VIT_08s0040g00470 (Calmodulin) in Vitis vinifera

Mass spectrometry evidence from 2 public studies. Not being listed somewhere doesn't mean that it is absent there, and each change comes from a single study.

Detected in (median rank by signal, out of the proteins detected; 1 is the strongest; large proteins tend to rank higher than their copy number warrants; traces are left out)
- berry mesocarp	#480 of 1400 (1 study)
- leaf petiole	#1400 of 3900 (1 study)
- leaf petiole (Vitis vinifera with Grapevine red blotch virus)	#1700 of 4000 (1 study)
- young leaf	#1600 of 2400 (1 study)
- leaf (Vitis vinifera with Grapevine red blotch virus)	#1600 of 2400 (1 study)
- leaf	#1900 of 2900 (1 study)

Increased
- veraison vs pre-veraison, in berry mesocarp of Niagara Rosada grapevine: 3.1x (n=3)
- post-veraison vs pre-veraison, in berry mesocarp of Niagara Rosada grapevine: 4.2x (n=3)